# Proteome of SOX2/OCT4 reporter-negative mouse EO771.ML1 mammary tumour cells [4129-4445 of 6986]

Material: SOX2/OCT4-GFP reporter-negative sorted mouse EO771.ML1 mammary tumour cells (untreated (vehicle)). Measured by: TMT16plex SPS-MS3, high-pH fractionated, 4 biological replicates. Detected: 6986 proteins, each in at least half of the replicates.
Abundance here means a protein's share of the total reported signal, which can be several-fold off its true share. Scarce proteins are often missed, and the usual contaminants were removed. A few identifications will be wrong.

• Syvn1 — 55 ppm
• Kdelr2 — 55 ppm
• Ufd1l — 55 ppm
• Ski — 55 ppm
• Bnip3 — 55 ppm
• Mms22l — 55 ppm
• Pot1 — 55 ppm
• Rrp15 — 55 ppm
• Atl2 — 55 ppm
• Isca1 — 55 ppm
• Slc25a30 — 55 ppm
• Nme7 — 55 ppm
• Cdkn1b — 55 ppm
• Srgap3 — 55 ppm
• Klhdc3 — 55 ppm
• Mgme1 — 55 ppm
• Elf2 — 55 ppm
• Uqcrb — 55 ppm
• Gbas — 55 ppm
• Ppil3 — 55 ppm
• Cybc1 — 55 ppm
• Pdp2 — 55 ppm
• Pex3 — 55 ppm
• Pacc1 — 55 ppm
• Slc2a1 — 55 ppm
• Nexn — 55 ppm
• Vps25 — 54 ppm
• Acp2 — 54 ppm
• Htatip2 — 54 ppm
• Lrp6 — 54 ppm
• Zfp292 — 54 ppm
• Prpf18 — 54 ppm
• Mrps18b — 54 ppm
• Bnip1 — 54 ppm
• Clcn3 — 54 ppm
• Dlgap4 — 54 ppm
• Tbc1d31 — 54 ppm
• Olr1 — 54 ppm
• Agpat5 — 54 ppm
• QNG1 — 54 ppm
• Vma21 — 54 ppm
• Hdhd2 — 54 ppm
• Stx4 — 54 ppm
• Gmeb1 — 54 ppm
• Psen1 — 54 ppm
• Polr2c — 54 ppm
• Gimap5 — 54 ppm
• Nr2c2 — 54 ppm
• Casp12 — 54 ppm
• Nudt4 — 54 ppm
• Stx7 — 54 ppm
• Kmt2b — 54 ppm
• Gss — 54 ppm
• Fkbpl — 54 ppm
• Ntan1 — 54 ppm
• Sec62 — 54 ppm
• Znf143 — 54 ppm
• Iqsec1 — 54 ppm
• Rap2b — 54 ppm
• Erf — 54 ppm
• Wbscr22 — 54 ppm
• Man1a2 — 54 ppm
• Ccdc53 — 54 ppm
• Spty2d1 — 54 ppm
• Hus1 — 54 ppm
• Osgep — 54 ppm
• Samtor — 54 ppm
• Ptgr3 — 54 ppm
• Ndufa6 — 54 ppm
• Cdk8 — 54 ppm
• Secisbp2l — 54 ppm
• Prorp — 53 ppm
• Fhl3 — 53 ppm
• A0A140DKP8, Gag — 53 ppm
• Mtmr9 — 53 ppm
• Ppp1r37 — 53 ppm
• Pacsin3 — 53 ppm
• Rps6kb2 — 53 ppm
• Anp32b — 53 ppm
• Ell — 53 ppm
• Cul7 — 53 ppm
• Tsen2 — 53 ppm
• Slc7a5 — 53 ppm
• Sumf1 — 53 ppm
• Rhox2d — 53 ppm
• Tbc1d13 — 53 ppm
• Il2rg — 53 ppm
• Spcs3 — 53 ppm
• Abhd12 — 53 ppm
• Tbck — 53 ppm
• Supt20 — 53 ppm
• Pold2 — 53 ppm
• Dmac2l — 53 ppm
• Obfc1 — 53 ppm
• Ctu1 — 53 ppm
• Nxf3 — 53 ppm
• Ppm1f — 53 ppm
• Zfp280d — 53 ppm
• Ndufb8 — 53 ppm
• Rab20 — 53 ppm
• Sfxn3 — 53 ppm
• Jund — 53 ppm
• Lsm14b — 53 ppm
• Abitram — 53 ppm
• Bicd1 — 53 ppm
• Pdf — 52 ppm
• Sirt5 — 52 ppm
• Fam185a — 52 ppm
• Fam177a1 — 52 ppm
• Comtd1 — 52 ppm
• Endog — 52 ppm
• Nepro — 52 ppm
• Plcd3 — 52 ppm
• N6amt2 — 52 ppm
• Tom1 — 52 ppm
• Tmem181b-ps — 52 ppm
• Fuca2 — 52 ppm
• Ccl2 — 52 ppm
• Ocrl — 52 ppm
• Chchd5 — 52 ppm
• Lzts2 — 52 ppm
• Snx12 — 52 ppm
• Rassf8 — 52 ppm
• Timm17b — 52 ppm
• Ccdc43 — 52 ppm
• Csnk1e — 52 ppm
• Rnf14 — 52 ppm
• Zscan26 — 52 ppm
• Txn2 — 52 ppm
• Trmt61a — 52 ppm
• Stk38l — 52 ppm
• Smap2 — 52 ppm
• Ice1 — 52 ppm
• Sar1a — 52 ppm
• Myo9a — 52 ppm
• Ube2b — 52 ppm
• Exosc1 — 52 ppm
• Hebp2 — 52 ppm
• Polr1d — 52 ppm
• Maf1 — 52 ppm
• Tbcel — 52 ppm
• Fam83g — 52 ppm
• Mast3 — 52 ppm
• Rpap2 — 52 ppm
• Fars2 — 52 ppm
• Wipi1 — 52 ppm
• Pcgf2 — 52 ppm
• Capn5 — 52 ppm
• Sp3 — 52 ppm
• Prkrip1 — 52 ppm
• Hddc2 — 52 ppm
• Cd9 — 52 ppm
• Traf1 — 52 ppm
• Micos10 — 52 ppm
• Rpp40 — 51 ppm
• Ciapin1 — 51 ppm
• Trnau1ap — 51 ppm
• Anapc5 — 51 ppm
• Nupl1 — 51 ppm
• Lamtor3 — 51 ppm
• Yrdc — 51 ppm
• Slc11a2 — 51 ppm
• Pkp2 — 51 ppm
• Klhl22 — 51 ppm
• Appbp2 — 51 ppm
• Snrpe — 51 ppm
• Mrps34 — 51 ppm
• Srsf11 — 51 ppm
• Dazap1 — 51 ppm
• Nin — 51 ppm
• Cnrip1 — 51 ppm
• Slc25a10 — 51 ppm
• Acsl6 — 51 ppm
• Cuta — 51 ppm
• Mrps24 — 51 ppm
• Rsrc1 — 51 ppm
• Chd3 — 51 ppm
• Vezf1 — 51 ppm
• Cnot7 — 51 ppm
• Rbmx2 — 51 ppm
• Zfp326 — 51 ppm
• Mrm3 — 51 ppm
• Sting1 — 51 ppm
• Mindy2 — 51 ppm
• Hook2 — 51 ppm
• Ino80 — 51 ppm
• Ptp4a2 — 51 ppm
• Slc9a1 — 51 ppm
• Slc35a1 — 51 ppm
• Cggbp1 — 51 ppm
• Leo1 — 50 ppm
• Cpped1 — 50 ppm
• Nfkbia — 50 ppm
• 4931406C07Rik — 50 ppm
• Marf1 — 50 ppm
• Src — 50 ppm
• Prkar1b — 50 ppm
• Uhrf2 — 50 ppm
• Sik3 — 50 ppm
• Dr1 — 50 ppm
• Mbd1 — 50 ppm
• Med10 — 50 ppm
• Ctdsp1 — 50 ppm
• Bard1 — 50 ppm
• Kdsr — 50 ppm
• Chmp1a — 50 ppm
• Smpdl3b — 50 ppm
• Rufy1 — 50 ppm
• Acp1 — 50 ppm
• Tiprl — 50 ppm
• Fnbp1l — 50 ppm
• Twnk — 50 ppm
• Ciz1 — 50 ppm
• S100a6 — 50 ppm
• Rpl35 — 50 ppm
• Nmnat3 — 50 ppm
• Rapgef6 — 50 ppm
• Lrp10 — 50 ppm
• Fam32a — 50 ppm
• Gemin8 — 50 ppm
• Thbs2 — 50 ppm
• Atp5mj — 50 ppm
• Kdm5a — 50 ppm
• Aarsd1 — 50 ppm
• Palld — 50 ppm
• Phf23 — 50 ppm
• Alad — 50 ppm
• Ccdc75 — 50 ppm
• Dnajc25 — 50 ppm
• Map3k1 — 50 ppm
• Smn1 — 49 ppm
• Zgpat — 49 ppm
• Plscr1 — 49 ppm
• Glce — 49 ppm
• Tatdn2 — 49 ppm
• Cdca8 — 49 ppm
• Trit1 — 49 ppm
• Polk — 49 ppm
• Cept1 — 49 ppm
• Ensa — 49 ppm
• Nsun4 — 49 ppm
• Phf19 — 49 ppm
• Ghdc — 49 ppm
• Tomm20 — 49 ppm
• Atg9a — 49 ppm
• Pop4 — 49 ppm
• Ing2 — 49 ppm
• Ppp1r12c — 49 ppm
• Slc39a6 — 49 ppm
• Rwdd1 — 49 ppm
• Tecpr2 — 49 ppm
• Rad51 — 49 ppm
• Tmem106b — 49 ppm
• Bola3 — 49 ppm
• Tmem30a — 49 ppm
• Ripk2 — 49 ppm
• Eri3 — 49 ppm
• Mtch2 — 49 ppm
• Sowahc — 49 ppm
• Sdc2 — 49 ppm
• Diablo — 49 ppm
• Ddx28 — 49 ppm
• Xrcc6 — 49 ppm
• Ap5m1 — 49 ppm
• Slf2 — 49 ppm
• Taco1 — 49 ppm
• Gosr1 — 49 ppm
• Ttll4 — 49 ppm
• Fis1 — 49 ppm
• Ammecr1l — 49 ppm
• Pank4 — 48 ppm
• Fpgs — 48 ppm
• Epg5 — 48 ppm
• Med27 — 48 ppm
• Slc25a21 — 48 ppm
• S100a11 — 48 ppm
• Slfn3 — 48 ppm
• Pgm3 — 48 ppm
• Ube2f — 48 ppm
• Akr7a2 — 48 ppm
• Irgq — 48 ppm
• Nudt16l1 — 48 ppm
• Tacc2 — 48 ppm
• Cmip — 48 ppm
• Med13 — 48 ppm
• H6pd — 48 ppm
• Mfap3 — 48 ppm
• 9630033F20Rik — 48 ppm
• Txnl4a — 48 ppm
• Rraga — 48 ppm
• Trp53rka — 48 ppm
• Hsdl1 — 48 ppm
• Cotl1 — 48 ppm
• Uggt2 — 48 ppm
• Psmg1 — 48 ppm
• Nfkbib — 48 ppm
• Tnfrsf1a — 48 ppm
• Tsc22d4 — 48 ppm
• Fam76a — 48 ppm
• Rilpl1 — 48 ppm
• Ddrgk1 — 48 ppm
• Ccdc167 — 48 ppm
• Mtf2 — 48 ppm
• Araf — 48 ppm
• Rps28 — 48 ppm
• Ptbp2 — 48 ppm
• Oxsm — 48 ppm
• Eif4h — 48 ppm
• Actr5 — 48 ppm
• Rxrb — 48 ppm
• Nob1 — 47 ppm
• Ykt6 — 47 ppm
• Ndufs7 — 47 ppm
• Rpgrip1l — 47 ppm
• Timm21 — 47 ppm
• Ncaph2 — 47 ppm
• Cdc37l1 — 47 ppm